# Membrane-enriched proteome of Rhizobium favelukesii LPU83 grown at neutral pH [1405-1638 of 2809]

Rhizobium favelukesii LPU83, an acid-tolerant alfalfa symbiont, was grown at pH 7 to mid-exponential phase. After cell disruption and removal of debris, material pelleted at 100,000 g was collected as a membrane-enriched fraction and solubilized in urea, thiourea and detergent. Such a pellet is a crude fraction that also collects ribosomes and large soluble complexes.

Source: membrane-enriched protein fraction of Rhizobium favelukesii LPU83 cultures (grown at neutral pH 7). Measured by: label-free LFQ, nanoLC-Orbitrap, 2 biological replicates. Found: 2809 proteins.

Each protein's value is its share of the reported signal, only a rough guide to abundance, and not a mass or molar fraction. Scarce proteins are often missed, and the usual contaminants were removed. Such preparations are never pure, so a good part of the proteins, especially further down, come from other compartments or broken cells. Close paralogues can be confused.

  NADH dehydrogenase I subunit L (nuoL) | 40 ppm
  Cyclic pyranopterin monophosphate synthase (moaA) | 39 ppm
  Cysteine--tRNA ligase (cysS) | 39 ppm
  Uncharacterized protein (LPU83_0951) | 39 ppm
  Putative RuBisCO transcriptional regulator (LPU83_0849) | 39 ppm
  L-seryl-tRNA(Sec) selenium transferase (LPU83_pLPU83d_1510) | 39 ppm
  Glutathione-dependent formaldehyde-activating GFA (LPU83_2852) | 39 ppm
  3-oxoacyl-[acyl-carrier-protein] reductase (LPU83_1782) | 39 ppm
  Putative HTH-type transcriptional regulator yvkB (LPU83_3672) | 39 ppm
  Cation transport regulator-like protein 2 (chaC) | 39 ppm
  ABC transporter substrate-binding protein (LPU83_3621) | 39 ppm
  Putative conserved protein (LPU83_0223) | 39 ppm
  N-acetyltransferase GCN5 (LPU83_pLPU83d_1168) | 38 ppm
  S-(hydroxymethyl)glutathione dehydrogenase (adhC) | 38 ppm
  Sulfate/thiosulfate import ATP-binding protein cysA (bioM) | 38 ppm
  Glycosyltransferase RgtA/B/C/D-like domain-containing protein (LPU83_0769) | 38 ppm
  Protein midA homolog, mitochondrial (LPU83_2915) | 38 ppm
  Short-chain dehydrogenase/reductase SDR (LPU83_pLPU83d_0415) | 38 ppm
  Putative D-xylulose reductase (LPU83_pLPU83d_0057) | 38 ppm
  Agmatinase (gpuA) | 38 ppm
  Amino acid ABC transporter substrate-binding protein (LPU83_2223) | 38 ppm
  Ig-like domain-containing protein (LPU83_2391) | 38 ppm
  DUF72 domain-containing protein (LPU83_2465) | 38 ppm
  Putative adhesin A1I_01215 (LPU83_3423) | 38 ppm
  Putative conserved protein (LPU83_0486) | 38 ppm
  ROK family protein (LPU83_3718) | 38 ppm
  Hydroxymethylpyrimidine/phosphomethylpyrimidine kinase (thiD) | 38 ppm
  TniQ protein (LPU83_2107) | 38 ppm
  Cell division protein ZapA (LPU83_3465) | 38 ppm
  Putative conserved protein (LPU83_4079) | 37 ppm
  Inositol monophosphatase (LPU83_2294) | 37 ppm
  Uncharacterized protein (LPU83_2789) | 37 ppm
  Chitooligosaccharide deacetylase (LPU83_1044) | 37 ppm
  N-formylglutamate amidohydrolase (LPU83_3518) | 37 ppm
  Transcriptional regulator of sugar metabolism (LPU83_pLPU83d_1550) | 37 ppm
  Uncharacterized protein (LPU83_1882) | 37 ppm
  Molybdopterin biosynthesis protein moeA (moeA) | 37 ppm
  Tyrosine specific protein phosphatases domain-containing protein (LPU83_1352) | 37 ppm
  Deacetylase (LPU83_1029) | 37 ppm
  Putative universal stress protein SAS1637 (ynaF) | 37 ppm
  Metapyrocatechase MPC (pheB) | 37 ppm
  Putative GntR family transcriptional regulator (LPU83_0414) | 37 ppm
  Thiol:disulfide interchange protein (cycY) | 37 ppm
  Inosine-uridine preferring nucleoside hydrolase (iunH3) | 37 ppm
  D-xylose transport system ATP-binding protein (xylG) | 37 ppm
  Cell volume regulation protein A homolog (LPU83_3472) | 37 ppm
  Coproporphyrinogen III oxidase (hemNch) | 37 ppm
  Transcriptional regulator (LPU83_pLPU83d_0721) | 37 ppm
  NUDIX hydrolase (LPU83_2635) | 37 ppm
  Glycolate oxidase subunit glcD (LPU83_pLPU83c_0713) | 36 ppm
  Leucine-binding protein domain-containing protein (LPU83_1154) | 36 ppm
  Proline--tRNA ligase (proS) | 36 ppm
  2-dehydro-3-deoxygalactonokinase (LPU83_0964) | 36 ppm
  Argininosuccinate lyase (argH) | 36 ppm
  Putative sulfate transport system permease protein cysT (cysT) | 36 ppm
  Glutamate synthase subunit beta (gltD) | 36 ppm
  L-threonine 3-dehydrogenase (tdh) | 36 ppm
  Metal-dependent hydrolase (LPU83_pLPU83d_0096) | 36 ppm
  tRNA-specific 2-thiouridylase MnmA (mnmA) | 36 ppm
  Protein VV1_1979 (LPU83_0010) | 36 ppm, detected in 1 of 2
  Uncharacterized protein (LPU83_3015) | 36 ppm
  Putative nucleoside-diphosphate-sugar epimerase protein (LPU83_0377) | 36 ppm
  Transcriptional regulator (LPU83_pLPU83d_1340) | 36 ppm
  Cysteine desulfurase (sufS) | 36 ppm
  Cyclic nucleotide-gated potassium channel mll3241 MlotiK1 channel (LPU83_0695) | 35 ppm
  Replication-associated recombination protein A (LPU83_1610) | 35 ppm
  Xaa-Pro dipeptidase (LPU83_pLPU83b_0166) | 35 ppm
  DUF58 domain-containing protein (LPU83_2954) | 35 ppm
  Myo-inositol-1(Or 4)-monophosphatase (suhB1) | 35 ppm
  Hemolysin protein (LPU83_0462) | 35 ppm
  Glycine betaine transport system permease protein opuAB (proW) | 35 ppm
  LysR family transcriptional regulator (LPU83_0357) | 35 ppm
  Cupin type-2 domain-containing protein (LPU83_pLPU83d_1816) | 35 ppm
  Uncharacterized protein (htrA) | 35 ppm
  3-hydroxyacyl-CoA dehydrogenase (LPU83_pLPU83d_0242) | 35 ppm
  Putative cation efflux transmembrane transport protei (LPU83_3800) | 35 ppm
  Monofunctional biosynthetic peptidoglycan transglycosylase (mtgA) | 34 ppm
  Oxidoreductase protein (luxA) | 34 ppm
  Oligopeptide ABC transporter, substrate-binding protein (oppA) | 34 ppm
  3-oxoacyl-(Acyl carrier protein) synthase I (fabB) | 34 ppm
  Iron(III) ABC transporter, substrate-binding protein (sfuA) | 34 ppm
  2-dehydro-3-deoxy-D-gluconate 5-dehydrogenase (kduD) | 34 ppm
  N utilization substance protein B homolog (nusB) | 34 ppm
  Single-stranded DNA-binding protein (ssb) | 34 ppm
  Ribosomal RNA small subunit methyltransferase I (rsmI) | 34 ppm
  Response regulator (pleD3) | 34 ppm
  LysR family transcriptional regulator (LPU83_pLPU83d_1698) | 34 ppm
  Ribose-5-phosphate isomerase A (rpiA) | 34 ppm
  Segregation and condensation protein B (scpB) | 34 ppm
  Nucleoid-associated protein LPU83_0122 (LPU83_0122) | 34 ppm
  Urease accessory protein UreF (ureF) | 34 ppm
  BioF2-like acetyltransferase domain-containing protein (LPU83_1494) | 34 ppm
  HTH-type transcriptional regulator hmrR Copper efflux regulator (LPU83_1481) | 34 ppm
  Glycosyltransferase (LPU83_pLPU83d_1124) | 34 ppm
  DUF1285 domain-containing protein (LPU83_2952) | 34 ppm
  Putative glycosyl transferase (LPU83_0327) | 34 ppm
  L-2-hydroxyglutarate oxidase LhgO (lhgO) | 33 ppm
  Thymidylate kinase (tmk) | 33 ppm
  TetR family transcriptional regulator (LPU83_1922) | 33 ppm
  Transglutaminase-like domain-containing protein (LPU83_3589) | 33 ppm
  TetR family transcriptional regulator (LPU83_3723) | 33 ppm
  Diheme cytochrome-C-type signal peptide protein (cycG) | 33 ppm
  Putative conserved protein (LPU83_1058) | 33 ppm
  DUF2059 domain-containing protein (LPU83_2243) | 33 ppm
  Methylated-DNA-[protein]-cysteine S-methyltransferase protein (LPU83_0343) | 33 ppm
  Oxygen-dependent choline dehydrogenase (betA) | 33 ppm
  Ubiquinone/menaquinone biosynthesis methyltransferase ubiE (LPU83_0684) | 33 ppm
  Delta-aminolevulinic acid dehydratase (hemB) | 33 ppm
  Purine nucleoside phosphorylase (deoD) | 33 ppm
  Glyoxylate/hydroxypyruvate reductase B (LPU83_3627) | 33 ppm
  Putative HTH-type transcriptional regulator ydhC (LPU83_pLPU83c_0111) | 33 ppm
  Integral membrane sensor signal transduction histidine kinase (mctS) | 33 ppm
  Two-component sensor histidine kinase (kdpD) | 33 ppm
  Flagellar biosynthetic protein FliP (fliP) | 32 ppm
  Putative imidazolonepropionase (phnM3) | 32 ppm
  Uroporphyrin-III C-methyltransferase (cobA) | 32 ppm
  Putative signaling protein CC_0091 (LPU83_0960) | 32 ppm
  Glucose-6-phosphate 1-dehydrogenase (zwf3) | 32 ppm
  Queuine tRNA-ribosyltransferase (tgt) | 32 ppm
  Endoribonuclease YbeY (ybeY) | 32 ppm
  Chorismate synthase (aroC) | 32 ppm
  Putative thioredoxin (trxA3) | 32 ppm
  GTP cyclohydrolase 1 (folE) | 32 ppm
  Ferric hydroxamate uptake periplasmic protein (fhuP) | 31 ppm
  Putative conserved protein (LPU83_4166) | 31 ppm
  Fumarylacetoacetate (FAA) hydrolase family protein (LPU83_pLPU83d_1906) | 31 ppm
  LysR family transcriptional regulator (LPU83_pLPU83d_0597) | 31 ppm
  ATP-grasp domain-containing protein (LPU83_pLPU83b_0192) | 31 ppm
  Putative GAF sensor protein (ptsP1) | 31 ppm
  Putative HTH-type transcriptional regulator in lacX 3region ORF3 (LPU83_0904) | 31 ppm
  Exodeoxyribonuclease V (recD) | 31 ppm
  Putative phage integrase family protein (LPU83_2161) | 31 ppm
  Oxidoreductase domain-containing protein (LPU83_3658) | 31 ppm
  Short chain dehydrogenase (LPU83_0422) | 31 ppm
  Uncharacterized protein (LPU83_pLPU83d_1437) | 31 ppm
  Molecular chaperone protein, DnaJ family (dnaJ5) | 31 ppm
  Fumarate hydratase class I protein (fumB) | 31 ppm
  UPF0142 protein (LPU83_pLPU83d_1479) | 31 ppm
  Putative pirin-like protein (LPU83_0415) | 31 ppm
  ABC transporter protein (LPU83_pLPU83b_0425) | 31 ppm
  ABC transporter (dppA3) | 31 ppm
  Uncharacterized protein (LPU83_pLPU83d_1051) | 30 ppm
  Band 7 domain-containing protein (LPU83_pLPU83d_0248) | 30 ppm
  DUF6867 domain-containing protein (LPU83_3201) | 30 ppm
  Malate/L-lactate dehydrogenase family protein (LPU83_4041) | 30 ppm
  Putative conserved protein (LPU83_0472) | 30 ppm, detected in 1 of 2
  Transcriptional regulator/sugar kinase (LPU83_pLPU83d_0761) | 30 ppm
  Uncharacterized protein (LPU83_pLPU83b_0147) | 30 ppm
  Transmembrane protein (LPU83_3151) | 30 ppm
  ABC-type dipeptide transport system, periplasmic component (LPU83_pLPU83d_0130) | 30 ppm
  Putative competence-damage inducible protein (cinA1) | 30 ppm
  Methylmalonate-semialdehyde dehydrogenase (LPU83_0871) | 30 ppm
  6,7-dimethyl-8-ribityllumazine synthase (ribH) | 30 ppm
  2-dehydro-3-deoxyphosphogluconate aldolase / 4-hydroxy-2-oxoglutarate aldolase (eda) | 30 ppm
  Putative conserved protein (LPU83_1901) | 30 ppm
  Nucleotidyl transferase AbiEii/AbiGii toxin family protein (LPU83_pLPU83b_0308) | 30 ppm
  Two-component sensor histidine kinase (regM) | 30 ppm
  Putative conserved protein (LPU83_0481) | 30 ppm
  DNA-directed RNA polymerase subunit omega (rpoZ) | 30 ppm
  Sulphate transporter (LPU83_pLPU83c_0380) | 30 ppm
  3-oxoacyl-[acyl-carrier-protein] synthase 3 (fabH) | 30 ppm
  Zinc transport protein zntB (LPU83_1017) | 30 ppm
  NmrA-like domain-containing protein (LPU83_2659) | 30 ppm
  Putative transcriptional regulator protein, LysR family (LPU83_3689) | 30 ppm
  RNA polymerase sigma factor (LPU83_3152) | 30 ppm
  Adenylate cyclase protein (cyaD) | 30 ppm
  Uncharacterized protein (LPU83_2987) | 30 ppm
  Geranyltranstransferase (ispA) | 30 ppm
  Putative hydrolase of the HAD superfamily (LPU83_0925) | 30 ppm
  Cell division protein FtsI (Penicillin-binding protein 3) (penA) | 29 ppm
  1-aminocyclopropane-1-carboxylate deaminase (acdS) | 29 ppm
  3-deoxy-manno-octulosonate cytidylyltransferase protein (kdsB2) | 29 ppm, detected in 1 of 2
  Putrescine-binding periplasmic protein (potF) | 29 ppm
  Putative lipid II flippase MurJ (mviN) | 29 ppm
  IclR family transcriptional regulator (LPU83_pLPU83d_1511) | 29 ppm
  Inosine-uridine preferring nucleoside hydrolase (iunH1) | 29 ppm
  Ferroxidase (LPU83_4118) | 29 ppm
  Ferrichrome-iron transporter, receptor protein (fhuA) | 29 ppm
  Putative methyltransferase protein (LPU83_0988) | 29 ppm
  Phosphoadenosine phosphosulfate reductase (cysH) | 29 ppm
  Saccharopine dehydrogenase NADP binding domain-containing protein (LPU83_pLPU83c_0774) | 29 ppm
  Uncharacterized protein (LPU83_pLPU83a_0115) | 29 ppm
  5-methylthioadenosine/S-adenosylhomocysteinenucleosidase (pfs) | 29 ppm
  Zinc import ATP-binding protein ZnuC (znuC) | 29 ppm
  RNA pyrophosphohydrolase (ialA) | 29 ppm
  Chemoreceptor mcpA Methyl-accepting chemotaxis protein (mcpA1) | 28 ppm
  3-oxoacyl-ACP reductase (LPU83_pLPU83d_0863) | 28 ppm
  Transcriptional regulator/sugar kinase (LPU83_pLPU83d_1933) | 28 ppm
  AbgT putative transporter (LPU83_pLPU83d_0797) | 28 ppm
  Cellulose synthase (UDP-forming) (rcdA) | 28 ppm
  Uroporphyrinogen decarboxylase (hemE) | 28 ppm
  2-amino-4-hydroxy-6-hydroxymethyldihydropteridine pyrophosphokinase (folK) | 28 ppm, detected in 1 of 2
  Thioredoxin reductase (trxB) | 28 ppm, detected in 1 of 2
  HipA-like protein (LPU83_pLPU83d_0100) | 28 ppm
  Putative membrane-anchored protein (LPU83_pLPU83d_1374) | 28 ppm
  Flagellin (flaB) | 28 ppm, detected in 1 of 2
  Inositol monophosphatase (LPU83_0952) | 28 ppm
  UPF0393 membrane protein (LPU83_2258) | 28 ppm
  Putative LysR family transcriptional regulator (LPU83_0202) | 27 ppm
  Nudix hydrolase domain-containing protein (LPU83_pLPU83c_0501) | 27 ppm
  ABC transporter, substrate binding protein (Iron) (LPU83_2212) | 27 ppm
  Precorrin-6A reductase (cobK) | 27 ppm
  Fido domain-containing protein (LPU83_3755) | 27 ppm
  Putative conserved protein (LPU83_1648) | 27 ppm
  Urocanate hydratase (hutUch) | 27 ppm
  Uncharacterized protein (LPU83_2933) | 27 ppm
  Succinylglutamate desuccinylase/aspartoacylase (LPU83_0528) | 27 ppm
  Putative sugar ABC transporter, permease protein (LPU83_0236) | 27 ppm
  Chromosomal replication initiator protein dnaA (LPU83_1442) | 27 ppm
  Cytochrome c-type biogenesis protein cycH (cycH) | 27 ppm
  Transcriptional regulator containing an amidase domain and an AraC-type DNA-binding HTH domain (LPU83_pLPU83d_1849) | 27 ppm
  tRNA (cytidine/uridine-2-O-)-methyltransferase TrmJ (lasT) | 27 ppm
  Ribosomal-protein-alanine N-acetyltransferase protein (rimJ) | 27 ppm
  Glutathione-regulated potassium-efflux system protein kefB K(+)/H(+) antiporter (LPU83_0950) | 27 ppm
  Calcineurin-like phosphoesterase domain-containing protein (LPU83_0691) | 27 ppm
  Putative acetyltransferase protein (LPU83_1945) | 27 ppm
  Molecular chaperone small heat shock protein (hsp) | 27 ppm, detected in 1 of 2
  Rhamnose ABC transporter, rhamnose-binding protein (LPU83_pLPU83d_1549) | 27 ppm, detected in 1 of 2
  Lysophospholipase nte1 (LPU83_2395) | 27 ppm
  Putative conserved protein (LPU83_0150) | 27 ppm
  Putative conserved protein (LPU83_1942) | 27 ppm
  Flagellar hook protein FlgE (flgE) | 27 ppm
  3-oxoacyl-[acyl-carrier-protein] reductase (LPU83_1379) | 27 ppm
  HTH-type transcriptional regulator sarZ Staphylococcal accessory regulator Z (LPU83_3003) | 27 ppm
  Carbapenem-hydrolyzing beta-lactamase transcriptional activator (LPU83_3028) | 26 ppm, detected in 1 of 2
  Putative arginyl-tRNA--protein transferase (ate) | 26 ppm
  Short chain dehydrogenase (LPU83_0423) | 26 ppm
  Protein-N(Pi)-phosphohistidine-sugarphosphotransferase (ptsN) | 26 ppm
  Urease subunit alpha (ureC) | 26 ppm
  Fructose-bisphosphate aldolase (fbaB) | 26 ppm
  Glutamine transport ATP-binding protein GlnQ (glnQ1) | 26 ppm
  TadE-like domain-containing protein (LPU83_0222) | 26 ppm
  Glutamine synthetase (glnII) | 26 ppm
  Putative RuBisCO transcriptional regulator (LPU83_3302) | 26 ppm